DG 34:4

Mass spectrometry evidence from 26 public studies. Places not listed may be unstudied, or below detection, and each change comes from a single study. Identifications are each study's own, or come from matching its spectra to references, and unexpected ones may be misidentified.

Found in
* blood plasma (Homo sapiens)	4 studies
* liver (Mus musculus)	3 studies
* sciatic nerve (Mus musculus)	2 studies
* feces (Mus musculus)	2 studies
* eggs (Aedes albopictus)	1 study
* blood serum (Homo sapiens)	1 study
* Huh7 cells (Homo sapiens)	1 study
* Huh-7 Lok cells (Homo sapiens)	1 study
* liver (Homo sapiens)	1 study
* prostate (Homo sapiens)	1 study
* dorsal root ganglion (Mus musculus)	1 study
* blood plasma (Mus musculus)	1 study
* skeletal muscle (Mus musculus)	1 study
* epididymal adipose tissue (Mus musculus)	1 study
* kidney (Mus musculus)	1 study
* blood serum (Mus musculus)	1 study
* inguinal adipose tissue (Mus musculus)	1 study
* perigonadal adipose tissue (Mus musculus)	1 study
* blood plasma (Rattus norvegicus)	1 study
* supraspinatus muscle (Rattus norvegicus)	1 study
* distal colon (Rattus norvegicus)	1 study
* colon (Rattus norvegicus)	1 study
* intestinal neoplasm (Rattus norvegicus)	1 study

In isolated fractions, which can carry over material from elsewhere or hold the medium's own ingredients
* corpus luteum, lipid droplets (Bos taurus)	1 study

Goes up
* high-fat diet vs control diet, at 24 weeks, in dorsal root ganglia of male C57BL/6 mice: 1.7× (n=10)
* TM6SF2 overexpression vs empty vector, in human Huh-7 Lok hepatoma cells, grown in delipidated serum medium: 1.6× (n=3)
* db/db diabetic vs db/m control, in sciatic nerve of mice: 2.4× (n=10)

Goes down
* 6 months vs baseline on the Ornish diet, in plasma of obese postmenopausal breast cancer survivors on the Ornish diet weight-loss program: 2× (n=10)
* diet reversal to 10% fat vs continued high-fat diet, at 24 weeks, in dorsal root ganglia of male C57BL/6 mice: 2.2× (n=10)
* grain-based chow vs low-fiber purified diet, both with anti-PD-1, in feces of female C57BL/6J mice bearing subcutaneous tumors: 8.9× (n=6)
* aged (112 weeks) vs young (8 weeks), in liver of male C57BL/6J mice: 4.6× (n=5)